Title: Urinary metabolite changes in Sprague-Dawley rats after 14 days of high-salt diet (HILIC LC-MS, negative mode)

Rats fitted with renal blood flow probes and vascular catheters were switched from a 0.4% to a 4.0% NaCl diet. Overnight urine was collected before the switch and after 14 days on high salt. Excess dietary salt raises water intake and urine output, and it can reshape the gut microbiota, whose products are excreted in urine.

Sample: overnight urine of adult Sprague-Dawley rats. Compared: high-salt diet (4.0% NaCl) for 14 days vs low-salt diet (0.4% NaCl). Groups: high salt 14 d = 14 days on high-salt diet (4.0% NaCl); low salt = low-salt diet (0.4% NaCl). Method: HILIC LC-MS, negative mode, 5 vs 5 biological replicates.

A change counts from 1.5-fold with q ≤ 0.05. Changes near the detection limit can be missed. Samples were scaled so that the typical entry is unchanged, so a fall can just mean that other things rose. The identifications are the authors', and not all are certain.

Of 170 compounds tested, 7 were higher and 13 lower in “high salt 14 d” than in “low salt”.

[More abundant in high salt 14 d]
compound	factor	same_direction_in
Tyramine sulfate	20x	5/5
13,14-Dihydro-15-keto-PGJ2	19x	5/5
Histidyl-aspartic acid	12x	5/5
N-(1H-Pyrrol-2-ylcarbonyl)glycine	11x	5/5
4-Methylbenzoic acid	4.5x	5/5
Nonanoic acid	3.7x	4/5
3-Oxooctanoic acid	3.2x	5/5

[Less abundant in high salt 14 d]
compound	factor	same_direction_in
5-Aminovaleric acid	10x	5/5
Methylsuccinic acid	6.4x	5/5
Gly-His	4.6x	5/5
p-Cresol	4.4x	5/5
3-Methylsalicylic acid	4.2x	5/5
Itaconic acid	3.6x	5/5
2-Oxoglutaric acid	3.5x	5/5
p-Cresol sulfate	3.2x	5/5
Crotonic acid	2.8x	5/5
3-Butene-1,2,3-tricarboxylic acid	2.5x	5/5
Asn-Val	2.2x	5/5
3-Phenyllactic acid	2x	5/5
Salicylic acid	1.7x	5/5

Several metabolites of gut bacterial origin fall on high salt, including 5-aminovaleric acid, p-cresol and p-cresol sulfate, while tyramine sulfate rises strongly. High-salt urine is more dilute, so values are relative rather than daily excretion. The low-salt samples come from the same rats before the switch, so time since surgery also differs between groups.